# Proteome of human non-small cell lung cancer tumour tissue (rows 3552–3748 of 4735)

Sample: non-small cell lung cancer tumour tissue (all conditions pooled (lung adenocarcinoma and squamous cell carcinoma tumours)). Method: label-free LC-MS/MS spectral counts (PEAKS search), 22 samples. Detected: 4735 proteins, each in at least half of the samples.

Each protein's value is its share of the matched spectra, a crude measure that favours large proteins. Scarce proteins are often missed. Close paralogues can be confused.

3552. EXOSC2, Exosome complex component RRP4 [40 ppm, seen in 18 of 22]
3553. AFAP1L2, Actin filament-associated protein 1-like 2 [40 ppm, seen in 11 of 22]
3554. TMEM119, Transmembrane protein 119 [40 ppm, seen in 18 of 22]
3555. CAMP, Cathelicidin antimicrobial peptide [40 ppm, seen in 20 of 22]
3556. PLBD2, Putative phospholipase B-like 2 [40 ppm, seen in 17 of 22]
3557. GATAD2B, Transcriptional repressor p66-beta [39 ppm, seen in 17 of 22]
3558. WDR37, WD repeat-containing protein 37 [39 ppm, seen in 20 of 22]
3559. CCDC43, Coiled-coil domain-containing protein 43 [39 ppm, seen in 18 of 22]
3560. F8A1, 40-kDa huntingtin-associated protein [39 ppm, seen in 19 of 22]
3561. ARFIP2, Arfaptin-2 [39 ppm, seen in 15 of 22]
3562. PARP12, Protein mono-ADP-ribosyltransferase PARP12 [39 ppm, seen in 18 of 22]
3563. SNRPGP15/SNRPG, Putative small nuclear ribonucleoprotein G-like protein 15 [39 ppm, seen in 21 of 22]
3564. NFXL1, NF-X1-type zinc finger protein NFXL1 [39 ppm, seen in 20 of 22]
3565. GTF3C1, General transcription factor 3C polypeptide 1 [39 ppm, seen in 17 of 22]
3566. SFTPD, Pulmonary surfactant-associated protein D [39 ppm, seen in 14 of 22]
3567. XRN1, 5'-3' exoribonuclease 1 [39 ppm, seen in 16 of 22]
3568. NUCKS1, Nuclear ubiquitous casein and cyclin-dependent kinase substrate 1 [39 ppm, seen in 15 of 22]
3569. IFIT2, Interferon-induced protein with tetratricopeptide repeats 2 [39 ppm, seen in 17 of 22]
3570. SYNRG, Synergin gamma [39 ppm, seen in 17 of 22]
3571. DERL1, Derlin-1 [39 ppm]
3572. GHDC, GH3 domain-containing protein [39 ppm, seen in 17 of 22]
3573. MRPL45, Large ribosomal subunit protein mL45 [39 ppm, seen in 16 of 22]
3574. SFRP2, Secreted frizzled-related protein 2 [39 ppm, seen in 13 of 22]
3575. HSPA14, Heat shock 70 kDa protein 14 [39 ppm, seen in 15 of 22]
3576. SYNM, Synemin [39 ppm, seen in 15 of 22]
3577. DNASE2, Deoxyribonuclease-2-alpha [39 ppm, seen in 19 of 22]
3578. ABCC4, ATP-binding cassette sub-family C member 4 [39 ppm, seen in 16 of 22]
3579. FOLR2/FOLR3, Folate receptor beta [39 ppm, seen in 14 of 22]
3580. RFC1, Replication factor C subunit 1 [39 ppm, seen in 16 of 22]
3581. RNASEH2A, Ribonuclease H2 subunit A [39 ppm, seen in 16 of 22]
3582. S100P, Protein S100-P [39 ppm, seen in 19 of 22]
3583. KLC2, Kinesin light chain 2 [39 ppm]
3584. UQCC2, Ubiquinol-cytochrome c reductase complex assembly factor 2 [39 ppm, seen in 18 of 22]
3585. PPIC, Peptidyl-prolyl cis-trans isomerase C [39 ppm, seen in 19 of 22]
3586. NCOR2, Nuclear receptor corepressor 2 [39 ppm, seen in 18 of 22]
3587. PDHX, Pyruvate dehydrogenase protein X component, mitochondrial [39 ppm, seen in 16 of 22]
3588. NDUFS4, NADH dehydrogenase [ubiquinone] iron-sulfur protein 4, mitochondrial [38 ppm, seen in 21 of 22]
3589. MAGT1, Dolichyl-diphosphooligosaccharide--protein glycosyltransferase subunit MAGT1 [38 ppm, seen in 21 of 22]
3590. RABL3, Rab-like protein 3 [38 ppm, seen in 21 of 22]
3591. COMMD7, COMM domain-containing protein 7 [38 ppm, seen in 18 of 22]
3592. KIAA2013, Uncharacterized protein KIAA2013 [38 ppm]
3593. ARAF, Serine/threonine-protein kinase A-Raf [38 ppm, seen in 19 of 22]
3594. MGAT2, Alpha-1,6-mannosyl-glycoprotein 2-beta-N-acetylglucosaminyltransferase [38 ppm, seen in 15 of 22]
3595. USP8, Ubiquitin carboxyl-terminal hydrolase 8 [38 ppm, seen in 17 of 22]
3596. DENND10P1/DENND10, Putative DENN domain-containing protein 10 B [38 ppm, seen in 18 of 22]
3597. AFG2A, ATPase family gene 2 protein homolog A [38 ppm, seen in 20 of 22]
3598. TFAM, Transcription factor A, mitochondrial [38 ppm, seen in 21 of 22]
3599. UBXN7, UBX domain-containing protein 7 [38 ppm, seen in 17 of 22]
3600. CFAP20, Cilia- and flagella-associated protein 20 [38 ppm, seen in 20 of 22]
3601. DDX19B, ATP-dependent RNA helicase DDX19B [38 ppm, seen in 17 of 22]
3602. UACA, Uveal autoantigen with coiled-coil domains and ankyrin repeats [38 ppm, seen in 16 of 22]
3603. ZNFX1, NFX1-type zinc finger-containing protein 1 [38 ppm, seen in 19 of 22]
3604. WAPL, Wings apart-like protein homolog [38 ppm, seen in 16 of 22]
3605. CDKN1B, Cyclin-dependent kinase inhibitor 1B [38 ppm, seen in 19 of 22]
3606. ST6GAL1, Beta-galactoside alpha-2,6-sialyltransferase 1 [38 ppm, seen in 15 of 22]
3607. CHMP3, Charged multivesicular body protein 3 [38 ppm, seen in 19 of 22]
3608. RETN, Resistin [38 ppm, seen in 16 of 22]
3609. CCNY, Cyclin-Y [38 ppm, seen in 20 of 22]
3610. IGHV3-7, Immunoglobulin heavy variable 3-7 [38 ppm, seen in 16 of 22]
3611. THUMPD3, tRNA (guanine(6)-N(2))-methyltransferase THUMP3 [38 ppm, seen in 18 of 22]
3612. PGK2, Phosphoglycerate kinase 2 [38 ppm, seen in 21 of 22]
3613. TCF25, Ribosome quality control complex subunit TCF25 [37 ppm, seen in 19 of 22]
3614. SNX18, Sorting nexin-18 [37 ppm, seen in 17 of 22]
3615. VSIG4, V-set and immunoglobulin domain-containing protein 4 [37 ppm, seen in 17 of 22]
3616. MON2, Protein MON2 homolog [37 ppm, seen in 19 of 22]
3617. LARS2, Leucine--tRNA ligase, mitochondrial [37 ppm, seen in 16 of 22]
3618. TRMT61A, tRNA (adenine(58)-N(1))-methyltransferase catalytic subunit TRMT61A [37 ppm, seen in 15 of 22]
3619. LTBP3, Latent-transforming growth factor beta-binding protein 3 [37 ppm, seen in 17 of 22]
3620. SMC4, Structural maintenance of chromosomes protein 4 [37 ppm, seen in 12 of 22]
3621. PARN, Poly(A)-specific ribonuclease PARN [37 ppm, seen in 17 of 22]
3622. S100B, Protein S100-B [37 ppm, seen in 14 of 22]
3623. SMTN, Smoothelin [37 ppm, seen in 19 of 22]
3624. SNAP29, Synaptosomal-associated protein 29 [37 ppm]
3625. PTDSS1, Phosphatidylserine synthase 1 [37 ppm, seen in 19 of 22]
3626. ASCC2, Activating signal cointegrator 1 complex subunit 2 [37 ppm, seen in 17 of 22]
3627. SRP19, Signal recognition particle 19 kDa protein [37 ppm, seen in 17 of 22]
3628. PIGT, GPI-anchor transamidase component PIGT [37 ppm, seen in 19 of 22]
3629. MFAP1, Microfibrillar-associated protein 1 [37 ppm, seen in 17 of 22]
3630. FAM50A, Protein FAM50A [37 ppm, seen in 18 of 22]
3631. LILRB2/LILRB1, Leukocyte immunoglobulin-like receptor subfamily B member 2 [37 ppm, seen in 14 of 22]
3632. ANAPC7, Anaphase-promoting complex subunit 7 [37 ppm, seen in 19 of 22]
3633. UQCRH, Cytochrome b-c1 complex subunit 6, mitochondrial [37 ppm, seen in 21 of 22]
3634. METTL26, Methyltransferase-like 26 [37 ppm, seen in 20 of 22]
3635. HLA-DQA1, HLA class II histocompatibility antigen, DQ alpha 1 chain [37 ppm, seen in 17 of 22]
3636. PGP, Glycerol-3-phosphate phosphatase [37 ppm, seen in 16 of 22]
3637. CLCC1, Chloride channel CLIC-like protein 1 [37 ppm, seen in 18 of 22]
3638. DMD, Dystrophin [37 ppm, seen in 17 of 22]
3639. RABL6, Rab-like protein 6 [37 ppm, seen in 21 of 22]
3640. PPBP, Platelet basic protein [37 ppm, seen in 17 of 22]
3641. GTF2B, Transcription initiation factor IIB [37 ppm, seen in 17 of 22]
3642. TMEM87B, Transmembrane protein 87B [37 ppm, seen in 19 of 22]
3643. DHX8, ATP-dependent RNA helicase DHX8 [37 ppm, seen in 14 of 22]
3644. ZNRD2, Protein ZNRD2 [37 ppm, seen in 18 of 22]
3645. SLC1A4, Neutral amino acid transporter A [36 ppm, seen in 16 of 22]
3646. GOLM2, Protein GOLM2 [36 ppm, seen in 15 of 22]
3647. TGOLN2, Trans-Golgi network integral membrane protein 2 [36 ppm, seen in 20 of 22]
3648. CRISP3, Cysteine-rich secretory protein 3 [36 ppm, seen in 16 of 22]
3649. KDELR2, ER lumen protein-retaining receptor 2 [36 ppm, seen in 21 of 22]
3650. PIEZO1, Piezo-type mechanosensitive ion channel component 1 [36 ppm, seen in 18 of 22]
3651. RRM2B, Ribonucleoside-diphosphate reductase subunit M2 B [36 ppm, seen in 19 of 22]
3652. TXNDC9, Thioredoxin domain-containing protein 9 [36 ppm, seen in 17 of 22]
3653. IGHG2, Immunoglobulin heavy constant gamma 2 [36 ppm, seen in 17 of 22]
3654. NEMF, Ribosome quality control complex subunit NEMF [36 ppm, seen in 17 of 22]
3655. PTGDS, Prostaglandin-H2 D-isomerase [36 ppm, seen in 21 of 22]
3656. PLSCR3, Phospholipid scramblase 3 [36 ppm, seen in 21 of 22]
3657. DCAF8, DDB1- and CUL4-associated factor 8 [36 ppm, seen in 15 of 22]
3658. ITGA4, Integrin alpha-4 [36 ppm, seen in 18 of 22]
3659. WDR48, WD repeat-containing protein 48 [36 ppm, seen in 18 of 22]
3660. DNAAF5, Dynein axonemal assembly factor 5 [36 ppm, seen in 17 of 22]
3661. LLGL2, LLGL scribble cell polarity complex component 2 [36 ppm, seen in 12 of 22]
3662. CYFIP2, Cytoplasmic FMR1-interacting protein 2 [36 ppm, seen in 18 of 22]
3663. WASHC2C, WASH complex subunit 2C [36 ppm, seen in 14 of 22]
3664. SAA4, Serum amyloid A-4 protein [36 ppm, seen in 15 of 22]
3665. EVA1B, Protein eva-1 homolog B [36 ppm, seen in 21 of 22]
3666. TP53I11, Tumor protein p53-inducible protein 11 [36 ppm]
3667. IGFBP2, Insulin-like growth factor-binding protein 2 [36 ppm, seen in 16 of 22]
3668. CDK11B/CDK11A, Cyclin-dependent kinase 11B [36 ppm, seen in 17 of 22]
3669. PHF5A, PHD finger-like domain-containing protein 5A [36 ppm, seen in 21 of 22]
3670. LUC7L, Putative RNA-binding protein Luc7-like 1 [36 ppm, seen in 17 of 22]
3671. RECK, Reversion-inducing cysteine-rich protein with Kazal motifs [36 ppm, seen in 18 of 22]
3672. RIDA, 2-iminobutanoate/2-iminopropanoate deaminase [36 ppm, seen in 18 of 22]
3673. MICALL1, MICAL-like protein 1 [36 ppm, seen in 18 of 22]
3674. BCS1L, Mitochondrial chaperone BCS1 [36 ppm, seen in 17 of 22]
3675. AP3S1, AP-3 complex subunit sigma-1 [36 ppm, seen in 21 of 22]
3676. RFC4, Replication factor C subunit 4 [36 ppm, seen in 15 of 22]
3677. APOL1, Apolipoprotein L1 [36 ppm, seen in 21 of 22]
3678. PBRM1, Protein polybromo-1 [36 ppm, seen in 16 of 22]
3679. SLC16A1, Monocarboxylate transporter 1 [36 ppm, seen in 17 of 22]
3680. TOR4A, Torsin-4A [36 ppm, seen in 19 of 22]
3681. UPP1, Uridine phosphorylase 1 [36 ppm, seen in 13 of 22]
3682. CEACAM6, Cell adhesion molecule CEACAM6 [35 ppm, seen in 12 of 22]
3683. L2HGDH, L-2-hydroxyglutarate dehydrogenase, mitochondrial [35 ppm, seen in 15 of 22]
3684. ANKRD13A, Ankyrin repeat domain-containing protein 13A [35 ppm, seen in 15 of 22]
3685. ICAM3, Intercellular adhesion molecule 3 [35 ppm, seen in 19 of 22]
3686. HRAS, GTPase HRas [35 ppm, seen in 16 of 22]
3687. ELF1, ETS-related transcription factor Elf-1 [35 ppm, seen in 16 of 22]
3688. SYTL1, Synaptotagmin-like protein 1 [35 ppm, seen in 17 of 22]
3689. PROCR, Endothelial protein C receptor [35 ppm, seen in 17 of 22]
3690. FAS, Tumor necrosis factor receptor superfamily member 6 [35 ppm, seen in 21 of 22]
3691. RPL26/RPL26L1, Large ribosomal subunit protein uL24 [35 ppm]
3692. THBD, Thrombomodulin [35 ppm, seen in 14 of 22]
3693. MTIF2, Translation initiation factor IF-2, mitochondrial [35 ppm, seen in 18 of 22]
3694. ESAM, Endothelial cell-selective adhesion molecule [35 ppm, seen in 16 of 22]
3695. RNF7, RING-box protein 2 [35 ppm, seen in 20 of 22]
3696. RAB4A, Ras-related protein Rab-4A [35 ppm, seen in 14 of 22]
3697. PLEKHF2, Pleckstrin homology domain-containing family F member 2 [35 ppm, seen in 18 of 22]
3698. COL7A1, Collagen alpha-1(VII) chain [35 ppm, seen in 11 of 22]
3699. NEU1, Sialidase-1 [35 ppm, seen in 15 of 22]
3700. MRPS25, Small ribosomal subunit protein mS25 [35 ppm, seen in 16 of 22]
3701. CRYZL1, Quinone oxidoreductase-like protein 1 [35 ppm, seen in 19 of 22]
3702. SCAF11, Protein SCAF11 [35 ppm, seen in 15 of 22]
3703. PLXDC2, Plexin domain-containing protein 2 [35 ppm, seen in 21 of 22]
3704. VPS39, Vam6/Vps39-like protein [35 ppm, seen in 16 of 22]
3705. MAPRE3, Microtubule-associated protein RP/EB family member 3 [35 ppm, seen in 16 of 22]
3706. PPP1R13L, RelA-associated inhibitor [35 ppm, seen in 16 of 22]
3707. GJA1, Gap junction alpha-1 protein [35 ppm, seen in 16 of 22]
3708. PEF1, Peflin [35 ppm, seen in 21 of 22]
3709. TRIR, Telomerase RNA component interacting RNase [35 ppm, seen in 14 of 22]
3710. MARK3, MAP/microtubule affinity-regulating kinase 3 [34 ppm, seen in 15 of 22]
3711. MANBA, Beta-mannosidase [34 ppm, seen in 16 of 22]
3712. MVK, Mevalonate kinase [34 ppm, seen in 16 of 22]
3713. APOBEC3G, DNA dC->dU-editing enzyme APOBEC-3G [34 ppm, seen in 14 of 22]
3714. SYVN1, E3 ubiquitin-protein ligase synoviolin [34 ppm, seen in 19 of 22]
3715. GLMP, Glycosylated lysosomal membrane protein [34 ppm, seen in 18 of 22]
3716. DAB2IP/RASAL2, Disabled homolog 2-interacting protein [34 ppm, seen in 18 of 22]
3717. MRPL21, Large ribosomal subunit protein bL21m [34 ppm, seen in 17 of 22]
3718. NHP2, H/ACA ribonucleoprotein complex subunit 2 [34 ppm, seen in 16 of 22]
3719. GALK2, N-acetylgalactosamine kinase [34 ppm, seen in 16 of 22]
3720. MIX23, Protein MIX23 [34 ppm, seen in 18 of 22]
3721. DNAJB6, DnaJ homolog subfamily B member 6 [34 ppm, seen in 19 of 22]
3722. MRPL14, Large ribosomal subunit protein uL14m [34 ppm, seen in 18 of 22]
3723. NAT1, Arylamine N-acetyltransferase 1 [34 ppm, seen in 21 of 22]
3724. CPN2, Carboxypeptidase N subunit 2 [34 ppm, seen in 13 of 22]
3725. LSAMP, Limbic system-associated membrane protein [34 ppm, seen in 16 of 22]
3726. LPGAT1, Acyl-CoA:lysophosphatidylglycerol acyltransferase 1 [34 ppm, seen in 18 of 22]
3727. MTHFD2, Bifunctional methylenetetrahydrofolate dehydrogenase/cyclohydrolase, mitochondrial [34 ppm, seen in 16 of 22]
3728. MAP2K3, Dual specificity mitogen-activated protein kinase kinase 3 [34 ppm, seen in 17 of 22]
3729. TBC1D10B, TBC1 domain family member 10B [34 ppm, seen in 18 of 22]
3730. HPGD, 15-hydroxyprostaglandin dehydrogenase [NAD(+)] [34 ppm, seen in 13 of 22]
3731. POLE3, DNA polymerase epsilon subunit 3 [34 ppm, seen in 20 of 22]
3732. ANTXR2, Anthrax toxin receptor 2 [34 ppm, seen in 18 of 22]
3733. GMIP, GEM-interacting protein [34 ppm, seen in 16 of 22]
3734. ANKS1A, Ankyrin repeat and SAM domain-containing protein 1A [34 ppm, seen in 17 of 22]
3735. IGLL1, Immunoglobulin lambda-like polypeptide 1 [34 ppm, seen in 18 of 22]
3736. XAB2, Pre-mRNA-splicing factor SYF1 [34 ppm, seen in 18 of 22]
3737. UBE2E1/UBE2E3/UBE2E2, Ubiquitin-conjugating enzyme E2 E1 [34 ppm, seen in 19 of 22]
3738. GOSR1, Golgi SNAP receptor complex member 1 [33 ppm, seen in 17 of 22]
3739. TOP2B, DNA topoisomerase 2-beta [33 ppm, seen in 12 of 22]
3740. ARFGAP2/ARFGAP3, ADP-ribosylation factor GTPase-activating protein 2 [33 ppm, seen in 14 of 22]
3741. TMED1, Transmembrane emp24 domain-containing protein 1 [33 ppm, seen in 16 of 22]
3742. DNAAF10, Dynein axonemal assembly factor 10 [33 ppm, seen in 17 of 22]
3743. TRAF3IP3, TRAF3-interacting JNK-activating modulator [33 ppm, seen in 16 of 22]
3744. RPTOR, Regulatory-associated protein of mTOR [33 ppm, seen in 16 of 22]
3745. THOC1, THO complex subunit 1 [33 ppm, seen in 15 of 22]
3746. BAG1, BAG family molecular chaperone regulator 1 [33 ppm, seen in 16 of 22]
3747. CFHR2, Complement factor H-related protein 2 [33 ppm, seen in 21 of 22]
3748. POTEI, POTE ankyrin domain family member I [33 ppm, seen in 17 of 22]